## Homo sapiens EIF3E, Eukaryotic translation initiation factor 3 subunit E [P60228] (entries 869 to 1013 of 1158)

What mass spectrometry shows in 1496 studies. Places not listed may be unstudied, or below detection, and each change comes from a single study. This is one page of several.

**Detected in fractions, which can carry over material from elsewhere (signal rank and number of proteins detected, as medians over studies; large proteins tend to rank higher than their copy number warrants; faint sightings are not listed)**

- HEK293F cells, cytoplasm — no. 460 of 5700 (1 study)
- Expi293F cells, extracellular vesicles — no. 330 of 2900 (1 study)
- LNCaP cells, extracellular vesicles — no. 380 of 3800 (1 study)
- U2OS cells, microtubule-enriched residue — no. 330 of 2800 (1 study)
- MIHA cells, extracellular vesicles — no. 270 of 1800 (1 study)
- MHCCLM3 cells, extracellular vesicles — no. 250 of 1500 (1 study)
- virions (Zaire ebolavirus with Homo sapiens) — no. 380 of 3300 (1 study)
- HCT116 cells, cytoplasm — no. 360 of 3000 (2 studies, 240 to 490)
- MDA-MB-231 cells, sheddome supernatant — no. 300 of 2100 (1 study)
- NCI-H358 cells in decellularized lung scaffold, extracellular matrix extract (Homo sapiens with Rattus norvegicus) — no. 370 of 3000 (1 study)
- HIPEC cells, extracellular vesicles — no. 320 of 2200 (1 study)
- HEK293 cells, nucleoplasm — no. 440 of 4000 (1 study)
- mammary epithelial cells, ribosomes — no. 200 of 880 (1 study)
- HIPEC cells, extracellular vesicles (Homo sapiens with Human betaherpesvirus 5) — no. 330 of 2300 (1 study)
- BLaER1 cells, chromatin — no. 480 of 4800 (1 study)
- vascular smooth muscle cells, extracellular vesicles — no. 430 of 3900 (1 study)
- AC16 cells, extracellular vesicles — no. 320 of 2000 (1 study)
- HEK293T cells, FUS droplets — no. 350 of 2400 (1 study)
- HEK293 cells, polysome fractions 9-10 — no. 390 of 2900 (1 study)
- K562 cells, NP-40-soluble fraction — no. 530 of 5400 (1 study)
- BEAS-2B cells, nucleus — no. 440 of 3600 (1 study)
- Huh7 cells, cytoplasm — no. 570 of 5700 (1 study)
- breast fibroblasts, extracellular vesicles — no. 260 of 1100 (1 study)
- T128 cells, cell surface — no. 410 of 2800 (1 study)
- pancreatic cancer cell lines, culture medium — no. 500 of 4100 (1 study)
- myoblasts, membranes — no. 440 of 3000 (1 study)
- lung cancer cell lines, culture medium — no. 520 of 4100 (1 study)
- Jurkat cells, extracellular vesicles — no. 450 of 3100 (2 studies, 340 to 570)
- breast cancer bone metastatic cells, Dact1 condensates — no. 270 of 1100 (1 study)
- Huh7 cells, polysomes — no. 280 of 1100 (1 study)
- MCF-7 cells, extracellular vesicles — no. 410 of 2400 (2 studies, 280 to 540)
- BJ fibroblasts, protein aggregates — no. 330 of 1500 (1 study)
- L363 cells, cell surface — no. 470 of 3000 (1 study)
- HEK293T cells, lysosomes — no. 460 of 2700 (1 study)
- HEK293 cells, Sarkosyl-soluble fraction — no. 510 of 3300 (1 study)
- PNT2 cells, membranes — no. 500 of 3000 (1 study)
- HUVEC, extracellular matrix deposit — no. 380 of 1700 (1 study)
- endothelial cells, extracellular vesicles — no. 300 of 1100 (1 study)
- colorectal cancer cell lines, culture medium — no. 590 of 4100 (1 study)
- kidney organoids, cellular fraction — no. 590 of 4100 (1 study)
- U2OS cells, nucleus — no. 510 of 3100 (1 study)
- cancer-associated fibroblasts, culture medium — no. 600 of 4100 (1 study)
- KE-37 cells, centrosomes — no. 520 of 3000 (1 study)
- liver, microsomes — no. 580 of 3800 (1 study)
- naive pluripotent stem cells, chromatin — no. 710 of 5600 (1 study)
- HEK293 cells, culture medium — no. 480 of 2500 (1 study)
- pancreatic cancer cell lines, nucleus — no. 500 of 2800 (1 study)
- MDA-MB-231 cells, culture medium — no. 500 of 2700 (1 study)
- apoptotic bodies, extracellular vesicles — no. 460 of 2200 (1 study)
- MDA-MB-231 cells, cytosol — no. 640 of 4200 (1 study)
- fibroblasts, cytosol — no. 760 of 6100 (1 study)
- HCT116 cells, nucleus — no. 580 of 3500 (3 studies, 260 to 1200)
- iPSC-derived cardiac fibroblast matrix, decellularized extracellular matrix — no. 750 of 5700 (1 study)
- HEK293F cells, cytosol — no. 540 of 2900 (1 study)
- engineered vascular tissue, ECM-enriched extract (guanidine) — no. 890 of 7800 (1 study)
- HCT116 cells, extracellular vesicles — no. 430 of 1800 (1 study)
- engineered vascular tissue, soluble extract — no. 910 of 8100 (1 study)
- HEK293T cells, microsomes — no. 810 of 6400 (1 study)
- AMO-1 cells, cell surface — no. 530 of 2600 (3 studies, 460 to 600)
- fibroblasts, cytosol (Homo sapiens with Murine respirovirus) — no. 800 of 5900 (1 study)
- MM.1S cells, cell surface — no. 560 of 2900 (1 study)
- ARH-77 cells, cell surface — no. 520 of 2500 (1 study)
- Caco-2 cells, culture medium — no. 480 of 2000 (1 study)
- HBEC34-KT cells, culture medium — no. 780 of 5000 (1 study)
- cerebral cortex, microvessels — no. 850 of 6100 (1 study)
- A549 cells, nucleus — no. 440 of 1500 (1 study)
- HCT116 cells, membranes — no. 720 of 3800 (1 study)
- fibroblasts, nucleus — no. 950 of 6600 (1 study)
- virions (Human betaherpesvirus 5 with Homo sapiens) — no. 560 of 2300 (2 studies, 400 to 720)
- KOPN-8 cells, cell surface — no. 550 of 2100 (1 study)
- brain microvascular endothelial cells, extracellular vesicles — no. 640 of 2900 (1 study)
- PC-3 cells, extracellular vesicles — no. 710 of 3600 (1 study)
- primary NK cells, extracellular vesicles — no. 500 of 1700 (1 study)
- P493-6 cells, membranes — no. 630 of 2700 (1 study)
- metastatic melanoma tissue, extracellular vesicles — no. 940 of 6000 (1 study)
- fibroblasts, nucleus (Homo sapiens with Murine respirovirus) — no. 990 of 6600 (1 study)
- MOLM-14 cells, extracellular vesicles — no. 650 of 2800 (1 study)
- LoVo cells, extracellular vesicles — no. 540 of 2000 (1 study)
- SW480 cells, extracellular vesicles — no. 550 of 2000 (1 study)
- HCT116 cells, culture medium — no. 600 of 2400 (2 studies, 510 to 690)
- K562 cells, lysosomal insoluble fraction — no. 740 of 3600 (1 study)
- BEL-1 cells, cell surface — no. 590 of 2300 (1 study)
- iPSC-derived cortical neurons, insoluble fraction — no. 700 of 3200 (1 study)
- MEG-01 cells, secretome — no. 610 of 2300 (1 study)
- MIA PaCa-2 cells, culture medium — no. 640 of 2600 (2 studies, 610 to 670)
- RPMI 8226 cells, cell surface — no. 680 of 2900 (2 studies, 620 to 750)
- SH-SY5Y cells, extracellular neuromelanin-like granules — no. 550 of 1900 (1 study)
- HEK293T cells, extracellular vesicles — no. 590 of 2100 (3 studies, 590 to 720)
- foreskin fibroblasts, nucleus — no. 860 of 4500 (1 study)
- kidney organoids, extracellular matrix — no. 770 of 3500 (1 study)
- pancreatic cancer cell lines, cell surface — no. 770 of 3600 (1 study)
- MDA-MB-231 cells, nucleus — no. 890 of 4600 (1 study)
- RKO cells, culture medium — no. 620 of 2200 (1 study)
- fetal cortex cerebroids, insoluble extracellular matrix fraction — no. 670 of 2500 (1 study)
- SiHa cells, cytoplasm — no. 620 of 2200 (1 study)
- SK-BR-3 cells, membranes — no. 680 of 2500 (1 study)
- BV-173 cells, cell surface — no. 680 of 2500 (1 study)
- A549 cells, early endosomes (Homo sapiens with Influenza A virus) — no. 1200 of 7400 (1 study)
- KG-1a cells, SMA-resistant membranes — no. 700 of 2700 (1 study)
- PANC-1 cells, culture medium — no. 730 of 2800 (1 study)
- MDS-L cells, nucleus — no. 680 of 2400 (1 study)
- HEK293 cells, exported nanoparticle-condensate complexes — no. 720 of 2500 (1 study)
- U2OS cells, mitochondria-enriched membranes — no. 900 of 3900 (1 study)
- ASC52telo cells, extracellular vesicles — no. 900 of 3700 (1 study)
- A549 cells, late endosomes (Homo sapiens with Influenza A virus) — no. 1300 of 7200 (1 study)
- Huh7 cells, nucleus — no. 1000 of 4200 (1 study)
- 16HBE14o- cells, microvesicles — no. 960 of 3800 (1 study)
- PC-3 cells, membranes — no. 1100 of 4600 (1 study)
- NCCIT cells, membranes — no. 940 of 3400 (1 study)
- K562 cells, lysosomes — no. 1000 of 3700 (1 study)
- pancreatic ductal adenocarcinoma cells, secretome — no. 920 of 3100 (1 study)
- SW480 cells, culture medium — no. 1100 of 3700 (2 studies, 660 to 1500)
- HEK293F cells, nucleus — no. 1300 of 5100 (1 study)
- neuroblastoma xenograft, plasma membrane — no. 1200 of 4300 (1 study)
- 16HBE14o- cells, microvesicles (Homo sapiens with Mycobacteroides abscessus) — no. 1300 of 4500 (1 study)
- SH-SY5Y cells, plasma membrane — no. 1300 of 4600 (1 study)
- LAPC-4 cells, extracellular vesicles — no. 1500 of 5600 (1 study)
- LS1034 cells, culture medium — no. 1600 of 5700 (1 study)
- HEK293 cells, mitochondria — no. 1800 of 7000 (2 studies, 1600 to 2000)
- glioblastoma cells, mitochondria-associated membranes — no. 2100 of 7500 (1 study)
- angular gyrus, sarkosyl-insoluble fraction — no. 2200 of 7500 (1 study)

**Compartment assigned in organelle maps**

- nucleus — U2OS cells, NCI-H1975 cells, MRC-5 cells, THP-1 cells

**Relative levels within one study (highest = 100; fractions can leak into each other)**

- induced pluripotent stem cells 100, neural progenitor cells 49, cortical neurons 27
- RKO cells 100, HT-29 cells 69, induced pluripotent stem cells 58
- KOPN-8 cells cell surface 100, BEL-1 cells cell surface 88, EBV B lymphoblastoid cells cell surface 55, TOM-1 cells cell surface 49, down to SEM cells cell surface 28
- EOL-1 cells 100, U-937 cells 86, KG-1 cells 83, Kasumi-1 cells 79, down to MM1 cells 48
- PNT2 cells membranes 100, SK-BR-3 cells membranes 67, Caco-2 cells membranes 27
- fractions of trophectoderm stem cells: whole 100, extracellular vesicles 54, nanovesicles 46
- adipocytes 100, stromal vascular fraction 75, white adipose tissue 47
- NCI-H1975 cells 100, A431 cells 93, NCI-H2030 cells 92, LPS141 cells 88, down to K562 cells 40
- HPAC cells 100, SW1990 cells 84, PANC-1 cells 73, Panc 10.05 cells 71, down to AsPC-1 cells 44
- PH5CH-LTm cells 100, PH5CM-LTb1 cells 92, HuH-1 cells 91, HLE cells 82, down to SNU-182 cells 50
- PANC-1 cells 100, PANC-1 and stellate cell co-culture 80
- PANC-1 cells 100, PANC-1 and stellate cell co-culture 95, pancreatic stellate cells 39
- bone marrow reticulocytes 100, reticulocytes 66
- fractions of neural stem cells: cytosol 100, whole 95, nucleus 39
- fractions of HEK293T cells: whole 100, microsomes 88, SEC61b-positive ER membrane vesicles 36
- fractions of MDA-MB-231 cells: small extracellular vesicles 100, large extracellular vesicles 74, blebbisomes 65, motile vesicles 45

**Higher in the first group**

- PeS-9 (4 µM, 48 h) vs DMSO vehicle [human 22Rv1 prostate cancer cells]: 1.8× (n=3)
- EBV infection (2 days) vs uninfected [primary B cells isolated from human peripheral blood and cultured]: 1.4× (n=3)
- heat shock followed by recovery vs control [crude chromatin fraction of human HEK293 cells]: 1.6× (n=3)
- TSPAN3 overexpression vs CD63 overexpression [extracellular vesicles from human HEK-293T cells]: 1.8× (n=3)
- MG132 vs DMSO in cysteine-free medium [human HEK293T cells]: 3.7× (n=4)
- MLN4924 vs DMSO in cysteine-free medium [human HEK293T cells]: 1.8× (n=4)
- HNF4A DNA-binding domain deletion vs wild type, at day 16 [immature hepatocytes (day 16 of differentiation) derived from human embryonic stem cells]: 1.8× (n=4)